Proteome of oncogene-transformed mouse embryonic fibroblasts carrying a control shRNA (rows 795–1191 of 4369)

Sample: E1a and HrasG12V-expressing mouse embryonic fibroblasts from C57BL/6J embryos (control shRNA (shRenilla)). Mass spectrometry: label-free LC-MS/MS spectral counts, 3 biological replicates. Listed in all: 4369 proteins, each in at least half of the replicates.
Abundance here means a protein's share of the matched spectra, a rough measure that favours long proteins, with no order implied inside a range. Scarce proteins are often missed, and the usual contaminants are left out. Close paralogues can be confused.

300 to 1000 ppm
ATP-binding cassette sub-family F member 3 (Abcf3); 3-ketoacyl-CoA thiolase A, peroxisomal (Acaa1a); Long-chain specific acyl-CoA dehydrogenase, mitochondrial (Acadl); Very long-chain specific acyl-CoA dehydrogenase, mitochondrial (Acadvl); Adenosine kinase (Adk); Adenylosuccinate synthetase isozyme 2 (Adss2); Aminoacyl tRNA synthase complex-interacting multifunctional protein 2 (Aimp2); Adenylate kinase isoenzyme 1 (Ak1); Adenylate kinase 2, mitochondrial (Ak2); Anaphase-promoting complex subunit 1 (Anapc1); Anaphase-promoting complex subunit 7 (Anapc7); Ankyrin repeat domain-containing protein 17 (Ankrd17); AP-2 complex subunit mu (Ap2m1); Apolipoprotein B receptor (Apobr); Rho GTPase-activating protein 1 (Arhgap1); Plasma membrane calcium-transporting ATPase 1 (Atp2b1); Brain acid soluble protein 1 (Basp1); Transcription factor BTF3 (Btf3); F-actin-capping protein subunit alpha-2 (Capza2); F-actin-capping protein subunit beta (Capzb); Caspase-3 (Casp3).
Carbonyl reductase [NADPH] 1 (Cbr1); Chromobox protein homolog 5 (Cbx5); Cell division control protein 42 homolog (Cdc42); Protein CDV3 (Cdv3); Cysteine and histidine-rich domain-containing protein 1 (Chordc1); Adapter molecule crk (Crk); C-terminal-binding protein 2 (Ctbp2); Cathepsin B (Ctsb); Cullin-4A (Cul4a); CYFIP-related Rac1 interactor B (Cyrib); m7GpppX diphosphatase (Dcps); ATP-dependent RNA helicase DDX19A (Ddx19a); DENN domain-containing protein 4C (Dennd4c); Dihydrofolate reductase (Dhfr); ATP-dependent RNA helicase DHX29 (Dhx29); DnaJ homolog subfamily A member 1 (Dnaja1); Deoxyuridine 5'-triphosphate nucleotidohydrolase (Dut); Translation initiation factor eIF2B subunit gamma (Eif2b3); Eukaryotic translation initiation factor 5 (Eif5); ELAV-like protein 1 (Elavl1); Epidermal growth factor receptor substrate 15-like 1 (Eps15l1).
Extended synaptotagmin-2 (Esyt2); Electron transfer flavoprotein subunit beta (Etfb); Peptidyl-prolyl cis-trans isomerase FKBP5 (Fkbp5); Ras GTPase-activating protein-binding protein 2 (G3bp2); Gem (Nuclear organelle) associated protein 4 (Gemin4); Elongation factor G, mitochondrial (Gfm1); Glutamate dehydrogenase 1, mitochondrial (Glud1); COP9 signalosome complex subunit 1 (Gps1); Histone H2B type 1-C/E/G (H2bc4); Trifunctional enzyme subunit alpha, mitochondrial (Hadha); Hepatocyte growth factor-regulated tyrosine kinase substrate (Hgs); Heat shock 70 kDa protein 1B (Hspa1b); Inositol monophosphatase 1 (Impa1); Importin-11 (Ipo11); Integrin alpha-V (Itgav); Chromosome-associated kinesin KIF4 (Kif4); Kinesin-like protein KIFC1 (Kifc1); Kinesin light chain 1 (Klc1); Importin subunit alpha-7 (Kpna6); La-related protein 4 (Larp4); LIM and SH3 domain protein 1 (Lasp1).
LIM domain and actin-binding protein 1 (Lima1); Vesicular integral-membrane protein VIP36 (Lman2); Leucine-rich repeat-containing protein 40 (Lrrc40); E3 ubiquitin-protein ligase listerin (Ltn1); Microtubule-associated protein 1S (Map1s); Myristoylated alanine-rich C-kinase substrate (Marcks); S-adenosylmethionine synthase isoform type-2 (Mat2a); Mini-chromosome maintenance complex-binding protein (Mcmbp); NADP-dependent malic enzyme (Me1); Methionine aminopeptidase 1 (Metap1); Mixed lineage kinase domain-like protein (Mlkl); MMS19 nucleotide excision repair protein homolog (Mms19); Putative helicase MOV-10 (Mov10); mRNA turnover protein 4 homolog (Mrto4); Myosin, light chain 12A, regulatory, non-sarcomeric (Myl12a); Myosin light polypeptide 6 (Myl6); Nucleosome assembly protein 1-like 1 (Nap1l1); Alpha-soluble NSF attachment protein (Napa); Protein NDRG1 (Ndrg1); Nuclear factor NF-kappa-B p100 subunit (Nfkb2); Nucleolar protein 14 (Nop14).
Nuclear pore complex protein Nup54 (Nup54); Ornithine aminotransferase, mitochondrial (Oat); Oxysterol-binding protein 1 (Osbp); Serine/threonine-protein kinase OSR1 (Oxsr1); Polyadenylate-binding protein (Pabpc4); Bifunctional 3'-phosphoadenosine 5'-phosphosulfate synthase 1 (Papss1); Phosphoenolpyruvate carboxykinase [GTP], mitochondrial (Pck2); PDZ and LIM domain protein 7 (Pdlim7); Pescadillo homolog (Pes1); Glycerol-3-phosphate phosphatase (Pgp); Prohibitin 1 (Phb1); Prohibitin-2 (Phb2); Procollagen-lysine,2-oxoglutarate 5-dioxygenase 2 (Plod2); NADPH--cytochrome P450 reductase (Por); Liprin-beta-1 (Ppfibp1); Peptidyl-prolyl cis-trans isomerase D (Ppid); Protein phosphatase 1 regulatory subunit 7 (Ppp1r7); Peptidylprolyl isomerase domain and WD repeat-containing protein 1 (Ppwd1); 5'-AMP-activated protein kinase catalytic subunit alpha-1 (Prkaa1); U4/U6 small nuclear ribonucleoprotein Prp4 (Prpf4); PC4 and SFRS1-interacting protein (Psip1).
Proteasome subunit alpha type-7 (Psma7); Proteasome subunit beta type-4 (Psmb4); Pyrroline-5-carboxylate reductase 2 (Pycr2); Ras-related protein Rab-14 (Rab14); Ras-related protein Rab-2A (Rab2a); Rab3 GTPase-activating protein catalytic subunit (Rab3gap1); Ras-related protein Rab-7a (Rab7a); RNA-binding protein 3 (Rbm3); Replication factor C subunit 2 (Rfc2); Replication factor C subunit 5 (Rfc5); Receptor-interacting serine/threonine-protein kinase 3 (Ripk3); Large ribosomal subunit protein uL11 (Rpl12); Large ribosomal subunit protein uL22 (Rpl17); Large ribosomal subunit protein eL20 (Rpl18a); Large ribosomal subunit protein uL6 (Rpl9); Small ribosomal subunit protein eS10 (Rps10); Small ribosomal subunit protein eS21 (Rps21); Small ribosomal subunit protein eS6 (Rps6); Small ribosomal subunit protein uS4 (Rps9); Septin-2 (Septin2); Septin-8 (Septin8).
Small glutamine-rich tetratricopeptide repeat-containing protein alpha (Sgta); SH3 domain-binding protein 1 (Sh3bp1); Superkiller complex protein 3 (Skic3); Signal recognition particle subunit SRP54 (Srp54); Hsc70-interacting protein (St13); Protein SGT1 homolog (Sugt1); Transgelin-2 (Tagln2); Transducin beta-like protein 3 (Tbl3); Transcription elongation factor A protein 1 (Tcea1); Tuftelin-interacting protein 11 (Tfip11); Mitochondrial import receptor subunit TOM34 (Tomm34); TP53-binding protein 1 (Tp53bp1); Translationally-controlled tumor protein (Tpt1); Pachytene checkpoint protein 2 homolog (Trip13); Pre-rRNA-processing protein TSR1 homolog (Tsr1); Twinfilin-1 (Twf1); Ubiquitin-associated protein 2 (Ubap2); Ubiquitin-protein ligase E3A (Ube3a); Ubiquitin carboxyl-terminal hydrolase isozyme L1 (Uchl1); Ubiquitin carboxyl-terminal hydrolase isozyme L5 (Uchl5); Protein unc-45 homolog A (Unc45a).
Ubiquitin carboxyl-terminal hydrolase 19 (Usp19); Utrophin (Utrn); WW domain-binding protein 11 (Wbp11); Ribosome biogenesis protein WDR12 (Wdr12); WD repeat-containing protein 43 (Wdr43); Zinc finger CCCH domain-containing protein 18 (Zc3h18); Zinc finger CCCH-type antiviral protein 1 (Zc3hav1); Zinc finger RNA-binding protein (Zfr); Centromere/kinetochore protein zw10 homolog (Zw10).

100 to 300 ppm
3-ketoacyl-CoA thiolase, mitochondrial (Acaa2); Acetyl-CoA acetyltransferase, cytosolic (Acat2); Golgi resident protein GCP60 (Acbd3); Cytoplasmic aconitate hydratase (Aco1); Cytosolic acyl coenzyme A thioester hydrolase (Acot7); Alcohol dehydrogenase class-3 (Adh5); AH receptor-interacting protein (Aip); Aldehyde dehydrogenase family 16 member A1 (Aldh16a1); Annexin A4 (Anxa4); AP-1 complex subunit mu-1 (Ap1m1); ADP-ribosylation factor GTPase-activating protein 2 (Arfgap2); Arfaptin-1 (Arfip1); ADP-ribosylation factor-like protein 3 (Arl3); Activating signal cointegrator 1 complex subunit 3 (Ascc3); ATP synthase F(1) complex subunit gamma, mitochondrial (Atp5f1c); BAG family molecular chaperone regulator 3 (Bag3); Myc box-dependent-interacting protein 1 (Bin1); Biorientation of chromosomes in cell division protein 1-like 1 (Bod1l).
Bromodomain-containing protein 4 (Brd4); Calcium-binding protein 39 (Cab39); Calmodulin-1 (Calm1); Calcium/calmodulin-dependent protein kinase type 1 (Camk1); Macrophage-capping protein (Capg); Caspase-8 (Casp8); Catalase (Cat); Cell cycle and apoptosis regulator protein 2 (Ccar2); Coiled-coil domain-containing protein 22 (Ccdc22); PAT complex subunit CCDC47 (Ccdc47); Cell division cycle protein 16 homolog (Cdc16); Cyclin-dependent kinase 4 (Cdk4); CUGBP Elav-like family member 1 (Celf1); Calcium homeostasis endoplasmic reticulum protein (Cherp); Anamorsin (Ciapin1); Calponin-3 (Cnn3); Copine-1 (Cpne1); Cleavage and polyadenylation specificity factor subunit 6 (Cpsf6).
Crooked neck-like protein 1 (Crnkl1); Casein kinase II subunit alpha' (Csnk2a2); Cystatin-B (Cstb); Cleavage stimulation factor subunit 2 (Cstf2); CST complex subunit CTC1 (Ctc1); CTP synthase 2 (Ctps2); RNA polymerase-associated protein CTR9 homolog (Ctr9); Drebrin (Dbn1); DDB1- and CUL4-associated factor 8 (Dcaf8); N(G),N(G)-dimethylarginine dimethylaminohydrolase 1 (Ddah1); ATP-dependent RNA helicase DDX39A (Ddx39a); Pre-mRNA-splicing factor ATP-dependent RNA helicase PRP16 (Dhx38); Dihydrolipoyl dehydrogenase, mitochondrial (Dld); Dynein axonemal assembly factor 5 (Dnaaf5); DnaJ homolog subfamily B member 1 (Dnajb1); DnaJ homolog subfamily B member 11 (Dnajb11); Aspartyl aminopeptidase (Dnpep); Developmentally-regulated GTP-binding protein 2 (Drg2).
Cytoplasmic dynein 1 intermediate chain 2 (Dync1i2); Eukaryotic translation elongation factor 1 epsilon-1 (Eef1e1); Elongation factor-like GTPase 1 (Efl1); Eukaryotic translation initiation factor 4 gamma 3 (Eif4g3); Eukaryotic translation initiation factor 4H (Eif4h); Eukaryotic translation initiation factor 6 (Eif6); ER membrane protein complex subunit 1 (Emc1); Epidermal growth factor receptor substrate 15 (Eps15); Protein FAM114A2 (Fam114a2); Flap endonuclease 1 (Fen1); Four and a half LIM domains protein 3 (Fhl3); Fragile X messenger ribonucleoprotein 1 (Fmr1); Fascin (Fscn1); RNA-binding protein FUS (Fus); Cyclin-G-associated kinase (Gak); GDP-L-fucose synthase (Gfus); PDZ domain-containing protein GIPC1 (Gipc1); Guanine nucleotide-binding protein G(s) subunit alpha isoforms XLas (Gnas).
Nucleolar GTP-binding protein 2 (Gnl2); Growth factor receptor-bound protein 2 (Grb2); Glyoxylate reductase/hydroxypyruvate reductase (Grhpr); Glutamate-rich WD repeat-containing protein 1 (Grwd1); Glutathione reductase, mitochondrial (Gsr); Glutathione S-transferase omega-1 (Gsto1); Histone acetyltransferase type B catalytic subunit (Hat1); Lymphocyte-specific helicase (Hells); High mobility group protein B2 (Hmgb2); Heterogeneous nuclear ribonucleoprotein A/B (Hnrnpab); Heterogeneous nuclear ribonucleoprotein H2 (Hnrnph2); Heterochromatin protein 1-binding protein 3 (Hp1bp3); 3-hydroxyacyl-CoA dehydrogenase type-2 (Hsd17b10); Basement membrane-specific heparan sulfate proteoglycan core protein (Hspg2); Isocitrate dehydrogenase [NAD] subunit alpha, mitochondrial (Idh3a); Isopentenyl-diphosphate Delta-isomerase 1 (Idi1); Insulin-like growth factor 2 mRNA-binding protein 2 (Igf2bp2); Integrator complex subunit 3 (Ints3).
Inositol-3-phosphate synthase 1 (Isyna1); Laminin subunit gamma-1 (Lamc1); Ribosomal biogenesis protein LAS1L (Las1l); L-lactate dehydrogenase B chain (Ldhb); Lipopolysaccharide-responsive and beige-like anchor protein (Lrba); Leucine-rich repeat-containing protein 59 (Lrrc59); Malate dehydrogenase, cytoplasmic (Mdh1); Methionine aminopeptidase 2 (Metap2); Maestro heat-like repeat-containing protein family member 1 (Mroh1); Protein LYRIC (Mtdh); Unconventional myosin-Ib (Myo1b); N-alpha-acetyltransferase 50 (Naa50); Nascent polypeptide-associated complex subunit alpha (Naca); Nicotinamide phosphoribosyltransferase (Nampt); N-acetylneuraminate-9-phosphate synthase (Nans); Condensin complex subunit 2 (Ncaph); BOS complex subunit NCLN (Ncln); Nuclear receptor coactivator 5 (Ncoa5).
Neurofilament medium polypeptide (Nefm); 7-methylguanosine phosphate-specific 5'-nucleotidase (Nt5c3b); NEDD8 ultimate buster 1 (Nub1); NudC domain-containing protein 1 (Nudcd1); Cleavage and polyadenylation specificity factor subunit 5 (Nudt21); Nuclear pore complex protein Nup50 (Nup50); Nuclear RNA export factor 1 (Nxf1); Protein O-GlcNAcase (Oga); Opioid growth factor receptor (Ogfr); Dynamin-like GTPase OPA1, mitochondrial (Opa1); Platelet-activating factor acetylhydrolase IB subunit alpha1 (Pafah1b3); p21-activated protein kinase-interacting protein 1 (Pak1ip1); Palladin (Palld); Poly(rC)-binding protein 2 (Pcbp2); Pericentriolar material 1 protein (Pcm1); Pyruvate dehydrogenase E1 component subunit alpha, somatic form, mitochondrial (Pdha1); Pyruvate dehydrogenase E1 component subunit beta, mitochondrial (Pdhb); Prefoldin subunit 5 (Pfdn5).
6-phosphogluconolactonase (Pgls); Phosphoacetylglucosamine mutase (Pgm3); Cytosolic phospholipase A2 (Pla2g4a); 1-phosphatidylinositol 4,5-bisphosphate phosphodiesterase gamma-2 (Plcg2); Pleiotropic regulator 1 (Plrg1); Plexin-B2 (Plxnb2); Protein phosphatase 1G (Ppm1g); Serine/threonine-protein phosphatase 4 catalytic subunit (Ppp4c); Serine/threonine-protein phosphatase 4 regulatory subunit 2 (Ppp4r2); DNA primase large subunit (Prim2); cAMP-dependent protein kinase type I-alpha regulatory subunit (Prkar1a); Glucosidase 2 subunit beta (Prkcsh); Pre-mRNA-processing factor 40 homolog A (Prpf40a); Phosphoribosyl pyrophosphate synthase-associated protein 2 (Prpsap2); Proteasome subunit alpha type-2 (Psma2); Proteasome subunit alpha type-3 (Psma3); Proteasome subunit alpha type-5 (Psma5); Proteasome subunit beta type-2 (Psmb2).
Proteasome subunit beta type-7 (Psmb7); 26S proteasome non-ATPase regulatory subunit 10 (Psmd10); 26S proteasome non-ATPase regulatory subunit 4 (Psmd4); 26S proteasome non-ATPase regulatory subunit 8 (Psmd8); Paraspeckle component 1 (Pspc1); Prostaglandin reductase 1 (Ptgr1); Tyrosine-protein phosphatase non-receptor type 12 (Ptpn12); Pseudouridylate synthase 7 homolog (Pus7); Dihydropteridine reductase (Qdpr); Ras-related protein Rab-11B (Rab11b); Ras-related protein Rab-1A (Rab1a); Rab GTPase-binding effector protein 2 (Rabep2); Double-strand-break repair protein rad21 homolog (Rad21); Ran-binding protein 3 (Ranbp3); Ribonucleoprotein PTB-binding 1 (Raver1); RNA-binding protein 12 (Rbm12); Splicing factor 45 (Rbm17); RNA-binding protein 28 (Rbm28).
N-acylglucosamine 2-epimerase (Renbp); Antiviral innate immune response receptor RIG-I (Rigi); E3 ubiquitin-protein ligase BRE1A (Rnf20); mRNA cap guanine-N(7) methyltransferase (Rnmt); RNA-binding protein Ro60 (RO60); RNA polymerase II-associated protein 3 (Rpap3); Large ribosomal subunit protein eL27 (Rpl27); Small ribosomal subunit protein uS17 (Rps11); Small ribosomal subunit protein uS8 (Rps15a); Small ribosomal subunit protein eS17 (Rps17); RNA polymerase-associated protein RTF1 homolog (Rtf1); RNA transcription, translation and transport factor protein (RTRAF); Ribosome maturation protein SBDS (Sbds); Protein scribble homolog (Scrib); Vesicle-trafficking protein SEC22b (Sec22b); Protein transport protein Sec23A (Sec23a); SH3 domain-containing kinase-binding protein 1 (Sh3kbp1); S-phase kinase-associated protein 1 (Skp1).
SWI/SNF complex subunit SMARCC2 (Smarcc2); Spermine synthase (Sms); Smoothelin (Smtn); WD40 repeat-containing protein SMU1 (Smu1); U2 small nuclear ribonucleoprotein A' (Snrpa1); Sorting nexin-1 (Snx1); Cytospin-A (Specc1l); Sequestosome-1 (Sqstm1); Serine/arginine-rich splicing factor 6 (Srsf6); Serine/arginine-rich splicing factor 9 (Srsf9); Double-stranded RNA-binding protein Staufen homolog 1 (Stau1); Serine/threonine-protein kinase 3 (Stk3); Striatin-3 (Strn3); Syntaxin-binding protein 2 (Stxbp2); Synapse-associated protein 1 (Syap1); tRNA (32-2'-O)-methyltransferase regulator THADA (Thada); THUMP domain-containing protein 1 (Thumpd1); Nucleolysin TIAR (Tial1).
Mitochondrial import inner membrane translocase subunit TIM44 (Timm44); Transmembrane 9 superfamily member 3 (Tm9sf3); Tumor protein D54 (Tpd52l2); Tropomyosin alpha-4 chain (Tpm4); E3 ubiquitin/ISG15 ligase TRIM25 (Trim25); E3 ubiquitin-protein ligase TRIP12 (Trip12); CCA tRNA nucleotidyltransferase 1, mitochondrial (Trnt1); Translin (Tsn); Tetratricopeptide repeat protein 1 (Ttc1); Tetratricopeptide repeat protein 27 (Ttc27); Alpha-taxilin (Txlna); Thymidylate synthase (Tyms); UDP-N-acetylhexosamine pyrophosphorylase (Uap1); NEDD8-activating enzyme E1 catalytic subunit (Uba3); (E3-independent) E2 ubiquitin-conjugating enzyme UBE2O (Ube2o); UBX domain-containing protein 1 (Ubxn1); E3 ubiquitin-protein ligase UHRF1 (Uhrf1); Cytochrome b-c1 complex subunit 1, mitochondrial (Uqcrc1).
Cytochrome b-c1 complex subunit 2, mitochondrial (Uqcrc2); Uroporphyrinogen decarboxylase (Urod); Ubiquitin carboxyl-terminal hydrolase 10 (Usp10); Ubiquitin carboxyl-terminal hydrolase 34 (Usp34); Ubiquitin carboxyl-terminal hydrolase 39 (Usp39); Vasodilator-stimulated phosphoprotein (Vasp); Prefoldin subunit 3 (Vbp1); Deubiquitinating protein VCPIP1 (Vcpip1); Non-selective voltage-gated ion channel VDAC2 (Vdac2); VPS35 endosomal protein-sorting factor-like (Vps35l); Vacuolar protein sorting-associated protein 4B (Vps4b); von Willebrand factor A domain-containing protein 5A (Vwa5a); WD repeat domain 36 (Wdr36); tRNA (34-2'-O)-methyltransferase regulator WDR6 (Wdr6); Pre-mRNA-splicing factor SYF1 (Xab2); Exportin-7 (Xpo7); X-ray repair cross-complementing protein 5 (Xrcc5); Y-box-binding protein 3 (Ybx3).
YLP motif-containing protein 1 (Ylpm1); YTH domain-containing family protein 3 (Ythdf3); 14-3-3 protein beta/alpha (Ywhab); 14-3-3 protein eta (Ywhah); Zinc finger CCCH domain-containing protein 11A (Zc3h11a); DBIRD complex subunit ZNF326 (Znf326); Zinc-regulated GTPase metalloprotein activator 1 (Zng1).